**Chlamydomonas reinhardtii CHLRE_10g423650v5 (Large ribosomal subunit protein uL11c)**

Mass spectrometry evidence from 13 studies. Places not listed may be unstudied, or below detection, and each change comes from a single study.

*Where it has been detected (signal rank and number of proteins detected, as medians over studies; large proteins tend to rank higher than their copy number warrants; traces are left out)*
cultured cells — no. 520 of 2600 (11 studies, middle half 460 to 670)

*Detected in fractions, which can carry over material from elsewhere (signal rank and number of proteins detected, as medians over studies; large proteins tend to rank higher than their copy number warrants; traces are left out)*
culture medium — no. 90 of 450 (1 study)

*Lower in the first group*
very low CO2 (24 h) vs high CO2, in wild type, in Chlamydomonas reinhardtii CC-4349 cells grown photoautotrophically: 1.6× (n=6)
very low CO2 (24 h) vs high CO2, in CP12 deletion mutant, in Chlamydomonas reinhardtii CC-4349 cells grown photoautotrophically: 1.7× (n=6)

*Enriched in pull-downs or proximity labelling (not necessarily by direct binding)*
uL5c-HA pull-down vs untagged control, both at 25 °C, in anti-HA pull-downs of plastid ribosomes (uL5c-HA) from Chlamydomonas reinhardtii CC-1690 cells vs anti-HA pull-downs from Chlamydomonas reinhardtii CC-1690 cells without HA-tagged protein: 79× (n=3)
uL5c-HA pull-down vs untagged control, both after 180 min at 40 °C, in anti-HA pull-downs of plastid ribosomes (uL5c-HA) from Chlamydomonas reinhardtii CC-1690 cells vs anti-HA pull-downs from Chlamydomonas reinhardtii CC-1690 cells without HA-tagged protein: 24× (n=3)